== DPYSL2 (Dihydropyrimidinase-related protein 2), Bos taurus ==

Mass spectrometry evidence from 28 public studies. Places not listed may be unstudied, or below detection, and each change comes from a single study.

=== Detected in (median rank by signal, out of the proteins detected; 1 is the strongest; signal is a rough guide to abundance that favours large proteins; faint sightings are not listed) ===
arcuate nucleus; rank 8 of 4300 (1 study)
cerebral cortex; rank 10 of 1200 (1 study)
anterior pituitary; rank 91 of 3800 (1 study)
vitreous humor; rank 67 of 1200 (1 study)
cumulus cells; rank 120 of 2100 (1 study)
testis; rank 200 of 4400 (1 study)
rumen epithelium; rank 190 of 3000 (1 study)
corpus luteum; rank 150 of 1700 (1 study)
foodcrust; rank 59 of 230 (1 study)
submandibular gland; rank 240 of 3100 (1 study)
myoblasts; rank 320 of 4800 (1 study)
kidney; rank 340 of 5200 (1 study)
MDBK cells; rank 330 of 3100 (1 study)
soft palate epithelial cells (Bos taurus with Foot-and-mouth disease virus); rank 290 of 2400 (1 study)
MDBK cells (Bos taurus with Caprine alphaherpesvirus 1); rank 420 of 3100 (1 study)
liver; rank 220 of 720 (1 study)
rumen wall; rank 230 of 560 (1 study)
peripheral blood lymphocytes; rank 430 of 1900 (1 study)
endometrial epithelial cells; rank 430 of 1700 (1 study)
oocytes; rank 250 of 560 (1 study)
granulosa cells; rank 770 of 4100 (1 study)
skeletal muscle; rank 400 of 940 (1 study)
blastocyst; rank 1200 of 2300 (1 study)

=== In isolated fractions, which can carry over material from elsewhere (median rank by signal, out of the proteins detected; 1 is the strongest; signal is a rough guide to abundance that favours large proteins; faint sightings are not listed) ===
articular cartilage, culture medium; rank 15 of 470 (1 study)
rod outer segments, membranes; rank 74 of 2900 (1 study)
endometrium, decellularized extracellular matrix; rank 69 of 1900 (1 study)
ovarian cortex, decellularized extracellular matrix; rank 72 of 1900 (1 study)
ovarian medulla, decellularized extracellular matrix; rank 89 of 2200 (1 study)
vitreous humor, extracellular vesicles; rank 59 of 970 (1 study)
oviduct, decellularized extracellular matrix; rank 120 of 2500 (1 study)
lens cortex, insoluble fraction; rank 120 of 1200 (1 study)
fetal bovine serum, small extracellular vesicles; rank 120 of 800 (1 study)
lens cortex, soluble fraction; rank 140 of 710 (1 study)
bone, guanidine HCl extract; rank 130 of 620 (1 study)
heart, mitochondria; rank 920 of 3500 (1 study)

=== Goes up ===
estrous cycle day >18 vs day 13-17 (regression), in corpus luteum of German Fleckvieh dairy cows: 1.7x (n=8)
conventional differentiation medium vs undifferentiated myoblasts in myoblast medium, in primary bovine myoblast lines derived from skeletal muscle and expanded in culture: 1.8x (n=2)

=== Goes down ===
TNFα/IL-6/sIL-6R cytokines vs untreated, in culture medium of knee articular cartilage explants from 1-2-week-old calves: 3.5x (n=3)
injury plus cytokines vs untreated, in culture medium of knee articular cartilage explants from 1-2-week-old calves: 2x (n=3)